VIT_12s0028g00350 T-complex protein 1 subunit epsilon, Vitis vinifera

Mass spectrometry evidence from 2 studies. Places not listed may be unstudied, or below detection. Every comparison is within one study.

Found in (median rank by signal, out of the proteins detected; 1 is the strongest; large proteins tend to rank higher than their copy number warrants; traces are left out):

berry mesocarp [no. 340 of 1400 (1 study)]
leaf (Vitis vinifera with Grapevine red blotch virus) [no. 1000 of 3000 (1 study)]
young leaf (Vitis vinifera with Grapevine red blotch virus) [no. 1000 of 2400 (1 study)]
leaf petiole (Vitis vinifera with Grapevine red blotch virus) [no. 1300 of 4000 (1 study)]
leaf [no. 1300 of 2900 (1 study)]
young leaf [no. 1200 of 2400 (1 study)]
leaf petiole [no. 2000 of 3900 (1 study)]

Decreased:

berry mesocarp of Niagara Rosada grapevine | post-veraison vs pre-veraison | 1.8x (n=3)